# groEL1, Chaperonin GroEL 1 in Mycolicibacterium smegmatis [A0QSS4]

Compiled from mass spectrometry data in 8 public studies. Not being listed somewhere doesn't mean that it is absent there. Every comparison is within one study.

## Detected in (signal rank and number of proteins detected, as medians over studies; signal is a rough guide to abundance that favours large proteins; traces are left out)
• cultured cells; #51 of 2800 (7 studies, 5 to 200)

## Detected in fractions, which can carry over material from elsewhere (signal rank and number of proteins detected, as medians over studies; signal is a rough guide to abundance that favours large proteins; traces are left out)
• cultured cells, ribosomes; #43 of 3100 (1 study)
• cultured cells, soluble fraction; #36 of 1600 (1 study)

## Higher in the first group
• Mycolicibacterium smegmatis MC2 155 cultures grown in 7H9 medium | heat shock 45 °C for 3 h vs 37 °C, wild type | 2.2x (n=3)